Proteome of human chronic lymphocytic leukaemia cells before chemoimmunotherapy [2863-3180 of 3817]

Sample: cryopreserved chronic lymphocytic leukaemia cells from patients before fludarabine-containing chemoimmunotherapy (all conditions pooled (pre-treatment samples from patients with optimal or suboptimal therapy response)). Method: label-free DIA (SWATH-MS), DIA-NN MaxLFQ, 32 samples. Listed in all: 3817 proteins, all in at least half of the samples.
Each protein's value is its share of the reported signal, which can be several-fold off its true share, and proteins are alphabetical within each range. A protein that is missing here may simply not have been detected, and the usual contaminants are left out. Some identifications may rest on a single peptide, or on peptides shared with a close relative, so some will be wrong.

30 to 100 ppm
Gene,Name
ALDH1B1,"Aldehyde dehydrogenase X, mitochondrial"
ALDH7A1,Alpha-aminoadipic semialdehyde dehydrogenase
AMZ2,Archaemetzincin-2
APOBEC3G,DNA dC->dU-editing enzyme APOBEC-3G
ATG4B,Cysteine protease ATG4B
BCL7C,B-cell CLL/lymphoma 7 protein family member C
CBL,E3 ubiquitin-protein ligase CBL
CCDC51,Mitochondrial potassium channel
CCDC88B,Coiled-coil domain-containing protein 88B
CCDC93,Coiled-coil domain-containing protein 93
CD79B,B-cell antigen receptor complex-associated protein beta chain
CLCN7,H(+)/Cl(-) exchange transporter 7
CNOT11,CCR4-NOT transcription complex subunit 11
COMMD4,COMM domain-containing protein 4
COMMD9,COMM domain-containing protein 9
COQ8A,"Atypical kinase COQ8A, mitochondrial"
CRAT,Carnitine O-acetyltransferase
CRYZL1,Quinone oxidoreductase-like protein 1
CSNK2A2,Casein kinase II subunit alpha'
CWC27,Spliceosome-associated protein CWC27 homolog
DCUN1D1,DCN1-like protein 1
DPP9,Dipeptidyl peptidase 9
ENOPH1,Enolase-phosphatase E1
EXOC7,Exocyst complex component 7
EXOC8,Exocyst complex component 8
EXOSC3,Exosome complex component RRP40
EXOSC8,Exosome complex component RRP43
FCHSD1,F-BAR and double SH3 domains protein 1
GCFC2,Intron Large complex component GCFC2
GCLM,Glutamate--cysteine ligase regulatory subunit
GID8,Glucose-induced degradation protein 8 homolog
GRIPAP1,GRIP1-associated protein 1
GSKIP,GSK3B-interacting protein
GSTT1,Glutathione S-transferase theta-1
H1-10,Histone H1.10
HCCS,Holocytochrome c-type synthase
HECTD3,E3 ubiquitin-protein ligase HECTD3
HTATIP2,Protein HTATIP2
HYI,Putative hydroxypyruvate isomerase
IDI1,Isopentenyl-diphosphate Delta-isomerase 1
INTS6,Integrator complex subunit 6
IPO8,Importin-8
KAT7,Histone acetyltransferase KAT7
LRRFIP1,Leucine-rich repeat flightless-interacting protein 1
LSM12,Protein LSM12
MAPK14,Mitogen-activated protein kinase 14
METAP2,Methionine aminopeptidase 2
MRPL44,Large ribosomal subunit protein mL44
MTHFR,Methylenetetrahydrofolate reductase (NADPH)
MTOR,Serine/threonine-protein kinase mTOR
NADSYN1,Glutamine-dependent NAD(+) synthetase
NAXD,ATP-dependent (S)-NAD(P)H-hydrate dehydratase
NBAS,NBAS subunit of NRZ tethering complex
NDUFA3,NADH dehydrogenase [ubiquinone] 1 alpha subcomplex subunit 3
NDUFA7,NADH dehydrogenase [ubiquinone] 1 alpha subcomplex subunit 7
NELFE,Negative elongation factor E
NMI,N-myc-interactor
NMT1,Glycylpeptide N-tetradecanoyltransferase 1
NOP2,28S rRNA (cytosine(4447)-C(5))-methyltransferase
NSUN5,28S rRNA (cytosine-C(5))-methyltransferase
NT5C2,Cytosolic purine 5'-nucleotidase
OARD1,ADP-ribose glycohydrolase OARD1
PARP4,Protein mono-ADP-ribosyltransferase PARP4
PDLIM5,PDZ and LIM domain protein 5
PHF23,PHD finger protein 23
PI4KA,Phosphatidylinositol 4-kinase alpha
PIGT,GPI-anchor transamidase component PIGT
PITPNM1,Membrane-associated phosphatidylinositol transfer protein 1
PLCL2,Inactive phospholipase C-like protein 2
POLG,DNA polymerase subunit gamma-1
PPM1B,Protein phosphatase 1B
PPP3R1,Calcineurin subunit B type 1
PRRC2A,Protein PRRC2A
QRICH1,Transcriptional regulator QRICH1
RAB27A,Ras-related protein Rab-27A
RBCK1,RanBP-type and C3HC4-type zinc finger-containing protein 1
RPAP1,RNA polymerase II-associated protein 1
RRP12,RRP12-like protein
RTF2,Replication termination factor 2
SAP130,Histone deacetylase complex subunit SAP130
SBDS,Ribosome maturation protein SBDS
SCFD2,Sec1 family domain-containing protein 2
SCRIB,Protein scribble homolog
SDCBP,Syntenin-1
SLC25A22,Mitochondrial glutamate carrier 1
SLC30A7,Zinc transporter 7
SLC4A1AP,Kanadaptin
SLC9A7,Sodium/hydrogen exchanger 7
SMAD4,Mothers against decapentaplegic homolog 4
SNF8,Vacuolar-sorting protein SNF8
SNX15,Sorting nexin-15
SPOUT1,28S rRNA (uridine-N(3))-methyltransferase
STX6,Syntaxin-6
SUGP1,SURP and G-patch domain-containing protein 1
TACC3,Transforming acidic coiled-coil-containing protein 3
TAF5,Transcription initiation factor TFIID subunit 5
TAF6,Transcription initiation factor TFIID subunit 6
TANGO2,Transport and Golgi organization protein 2 homolog
TBC1D15,TBC1 domain family member 15
TBC1D9B,TBC1 domain family member 9B
THAP11,THAP domain-containing protein 11
TIPRL,TIP41-like protein
TMUB1,Transmembrane and ubiquitin-like domain-containing protein 1
TRMT1L,tRNA (guanine(27)-N(2))-dimethyltransferase
UPF2,Regulator of nonsense transcripts 2
UQCC1,Ubiquinol-cytochrome c reductase complex assembly factor 1
URB2,Unhealthy ribosome biogenesis protein 2 homolog
VPS35L,VPS35 endosomal protein-sorting factor-like
WASHC4,WASH complex subunit 4
WDR37,WD repeat-containing protein 37
WDR75,WD repeat-containing protein 75
XRN1,5'-3' exoribonuclease 1
ZNF326,DBIRD complex subunit ZNF326

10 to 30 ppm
Symbol,Protein
AARS2,"Alanine--tRNA ligase, mitochondrial"
AATF,Protein AATF
ABCD1,ATP-binding cassette sub-family D member 1
ACTR5,Actin-related protein 5
ACTR8,Actin-related protein 8
ADARB1,Double-stranded RNA-specific editase 1
AGFG2,Arf-GAP domain and FG repeat-containing protein 2
AGO2,Protein argonaute-2
AHCTF1,Protein ELYS
AKAP12,A-kinase anchor protein 12
APAF1,Apoptotic protease-activating factor 1
APOC3,Apolipoprotein C-III
ARFGEF1,Brefeldin A-inhibited guanine nucleotide-exchange protein 1
ARL6IP4,ADP-ribosylation factor-like protein 6-interacting protein 4
ARMC1,Armadillo repeat-containing protein 1
ARMT1,Damage-control phosphatase ARMT1
ARSA,Arylsulfatase A
ASPSCR1,Tether containing UBX domain for GLUT4
ATG5,Autophagy protein 5
ATG7,Ubiquitin-like modifier-activating enzyme ATG7
ATP2A2,Sarcoplasmic/endoplasmic reticulum calcium ATPase 2
BAG5,BAG family molecular chaperone regulator 5
BCKDK,Branched-chain alpha-ketoacid dehydrogenase kinase
BCL2L11,Bcl-2-like protein 11
C19orf12,Protein C19orf12
CABIN1,Calcineurin-binding protein cabin-1
CARD19,Caspase recruitment domain-containing protein 19
CD84,SLAM family member 5
CD99,CD99 antigen
CDK2,Cyclin-dependent kinase 2
CEBPZ,CCAAT/enhancer-binding protein zeta
CERT1,Ceramide transfer protein
CHP1,Calcineurin B homologous protein 1
CLIP1,CAP-Gly domain-containing linker protein 1
CLN6,Ceroid-lipofuscinosis neuronal protein 6
CLPTM1,Putative lipid scramblase CLPTM1
CLPTM1L,Lipid scramblase CLPTM1L
CMSS1,Protein CMSS1
CMTR1,Cap-specific mRNA (nucleoside-2'-O-)-methyltransferase 1
COBLL1,Cordon-bleu protein-like 1
COG6,Conserved oligomeric Golgi complex subunit 6
COPS7B,COP9 signalosome complex subunit 7b
COX6C,Cytochrome c oxidase subunit 6C
CUSTOS,Protein CUSTOS
CYB5R2,NADH-cytochrome b5 reductase 2
CYLD,Ubiquitin carboxyl-terminal hydrolase CYLD
DCTD,Deoxycytidylate deaminase
DDX3Y,ATP-dependent RNA helicase DDX3Y
DDX50,ATP-dependent RNA helicase DDX50
DDX56,Probable ATP-dependent RNA helicase DDX56
DHODH,"Dihydroorotate dehydrogenase (quinone), mitochondrial"
DHTKD1,2-oxoadipate dehydrogenase complex component E1
DIS3,Exosome complex exonuclease RRP44
DNLZ,DNL-type zinc finger protein
DNTTIP2,Deoxynucleotidyltransferase terminal-interacting protein 2
DYNLT3,Dynein light chain Tctex-type 3
EHD3,EH domain-containing protein 3
EIF2S3,Eukaryotic translation initiation factor 2 subunit 3
ELP5,Elongator complex protein 5
EMC4,ER membrane protein complex subunit 4
ENDOG,"Endonuclease G, mitochondrial"
ENPP4,Bis(5'-adenosyl)-triphosphatase ENPP4
EP400,E1A-binding protein p400
EPM2AIP1,EPM2A-interacting protein 1
EPN1,Epsin-1
ERI1,3'-5' exoribonuclease 1
ERLEC1,Endoplasmic reticulum lectin 1
EXOC5,Exocyst complex component 5
FAM107B,Protein FAM107B
FBXO7,F-box only protein 7
FBXW11,F-box/WD repeat-containing protein 11
FCRL1,Fc receptor-like protein 1
FECH,"Ferrochelatase, mitochondrial"
FOXRED1,FAD-dependent oxidoreductase domain-containing protein 1
FUCA1,Tissue alpha-L-fucosidase
GALT,Galactose-1-phosphate uridylyltransferase
GBF1,Golgi-specific brefeldin A-resistance guanine nucleotide exchange factor 1
GFM2,"Ribosome-releasing factor 2, mitochondrial"
GNE,Bifunctional UDP-N-acetylglucosamine 2-epimerase/N-acetylmannosamine kinase
GP1BA,Platelet glycoprotein Ib alpha chain
GPX7,Glutathione peroxidase 7
GTF3C4,General transcription factor 3C polypeptide 4
HDAC3,Histone deacetylase 3
HDAC5,Histone deacetylase 5
HEXA,Beta-hexosaminidase subunit alpha
HPS6,BLOC-2 complex member HPS6
HSDL1,Inactive hydroxysteroid dehydrogenase-like protein 1
ICAM1,Intercellular adhesion molecule 1
IFT25,Intraflagellar transport protein 25 homolog
IMPDH1,Inosine-5'-monophosphate dehydrogenase 1
INF2,Inverted formin-2
INTS9,Integrator complex subunit 9
ITPRIP,"Inositol 1,4,5-trisphosphate receptor-interacting protein"
KANSL3,KAT8 regulatory NSL complex subunit 3
KDM1B,Lysine-specific histone demethylase 2
LBH,Protein LBH
LIG1,DNA ligase 1
LIMD1,LIM domain-containing protein 1
LSR,Lipolysis-stimulated lipoprotein receptor
MAIP1,"m-AAA protease-interacting protein 1, mitochondrial"
MAK16,Protein MAK16 homolog
MAP4K2,Mitogen-activated protein kinase kinase kinase kinase 2
MAPK1IP1L,MAPK-interacting and spindle-stabilizing protein-like
MCTP2,Multiple C2 and transmembrane domain-containing protein 2
MCU,"Calcium uniporter protein, mitochondrial"
MED20,Mediator of RNA polymerase II transcription subunit 20
MED23,Mediator of RNA polymerase II transcription subunit 23
MIER1,Mesoderm induction early response protein 1
MPV17,Mitochondrial inner membrane protein Mpv17
MRPL13,Large ribosomal subunit protein uL13m
MRPS10,Small ribosomal subunit protein uS10m
MRPS35,Small ribosomal subunit protein mS35
MTFP1,Mitochondrial fission process protein 1
MTHFD1L,"Monofunctional C1-tetrahydrofolate synthase, mitochondrial"
NENF,Neudesin
NFKBIB,NF-kappa-B inhibitor beta
NFRKB,Nuclear factor related to kappa-B-binding protein
NFYB,Nuclear transcription factor Y subunit beta
NHLRC2,NHL repeat-containing protein 2
NKAP,NF-kappa-B-activating protein
NLRX1,NLR family member X1
NME6,Nucleoside diphosphate kinase 6
NUAK2,NUAK family SNF1-like kinase 2
PARP16,Protein mono-ADP-ribosyltransferase PARP16
PARP9,Protein mono-ADP-ribosyltransferase PARP9
PBXIP1,Pre-B-cell leukemia transcription factor-interacting protein 1
PDCL3,Phosducin-like protein 3
PEX14,Peroxisomal membrane protein PEX14
PEX3,Peroxisomal biogenesis factor 3
PHAX,Phosphorylated adapter RNA export protein
PICALM,Phosphatidylinositol-binding clathrin assembly protein
PIN1,Peptidyl-prolyl cis-trans isomerase NIMA-interacting 1
PPBP,Platelet basic protein
PPM1A,Protein phosphatase 1A
PPP1R12C,Protein phosphatase 1 regulatory subunit 12C
PPP1R18,Phostensin
PRPF39,Pre-mRNA-processing factor 39
PSMG3,Proteasome assembly chaperone 3
QRSL1,"Glutamyl-tRNA(Gln) amidotransferase subunit A, mitochondrial"
RAB22A,Ras-related protein Rab-22A
RAB39B,Ras-related protein Rab-39B
RALA,Ras-related protein Ral-A
RAP1A,Ras-related protein Rap-1A
RAPGEF1,Rap guanine nucleotide exchange factor 1
RBM15B,Putative RNA-binding protein 15B
RCL1,RNA 3'-terminal phosphate cyclase-like protein
RHOF,Rho-related GTP-binding protein RhoF
RIPK1,Receptor-interacting serine/threonine-protein kinase 1
RMDN2,Regulator of microtubule dynamics protein 2
RNASE6,Ribonuclease K6
RPL32,Large ribosomal subunit protein eL32
RTN4IP1,"NAD(P)H oxidoreductase RTN4IP1, mitochondrial"
RXRB,Retinoic acid receptor RXR-beta
SAR1B,Small COPII coat GTPase SAR1B
SBNO1,Protein strawberry notch homolog 1
SCYL2,SCY1-like protein 2
SDE2,Splicing regulator SDE2
SEC63,Translocation protein SEC63 homolog
SENP3,Sentrin-specific protease 3
SETX,Probable helicase senataxin
SGSH,N-sulphoglucosamine sulphohydrolase
SIPA1L3,Signal-induced proliferation-associated 1-like protein 3
SKIC3,Superkiller complex protein 3
SLC15A4,Solute carrier family 15 member 4
SLC25A46,Mitochondrial outer membrane protein SLC25A46
SLC4A2,Anion exchange protein 2
SMAP,Small acidic protein
SMNDC1,Survival of motor neuron-related-splicing factor 30
SNRPD1,Small nuclear ribonucleoprotein Sm D1
SQSTM1,Sequestosome-1
STAT5B,Signal transducer and activator of transcription 5B
STRN4,Striatin-4
SUDS3,Sin3 histone deacetylase corepressor complex component SDS3
TACC1,Transforming acidic coiled-coil-containing protein 1
TAF7,Transcription initiation factor TFIID subunit 7
TATDN3,Deoxyribonuclease TATDN3
TBC1D13,TBC1 domain family member 13
TBRG4,FAST kinase domain-containing protein 4
TFIP11,Tuftelin-interacting protein 11
THOC5,THO complex subunit 5
TMEM126A,Transmembrane protein 126A
TMEM214,Transmembrane protein 214
TPRG1L,Tumor protein p63-regulated gene 1-like protein
TRABD,TraB domain-containing protein
TRAPPC1,Trafficking protein particle complex subunit 1
TRPT1,tRNA 2'-phosphotransferase 1
TSPO,Translocator protein
TSR1,Pre-rRNA-processing protein TSR1 homolog
TXNIP,Thioredoxin-interacting protein
UBE2G2,Ubiquitin-conjugating enzyme E2 G2
UBE3C,Ubiquitin-protein ligase E3C
UBR1,E3 ubiquitin-protein ligase UBR1
USP4,Ubiquitin carboxyl-terminal hydrolase 4
UTP15,U3 small nucleolar RNA-associated protein 15 homolog
VIRMA,Protein virilizer homolog
VPS13A,Intermembrane lipid transfer protein VPS13A
VPS45,Vacuolar protein sorting-associated protein 45
VPS51,Vacuolar protein sorting-associated protein 51 homolog
WDR26,WD repeat-containing protein 26
WDR74,WD repeat-containing protein 74
WDR89,WD repeat-containing protein 89
XIAP,E3 ubiquitin-protein ligase XIAP
YY1,Transcriptional repressor protein YY1
ZNF687,Zinc finger protein 687
ZW10,Centromere/kinetochore protein zw10 homolog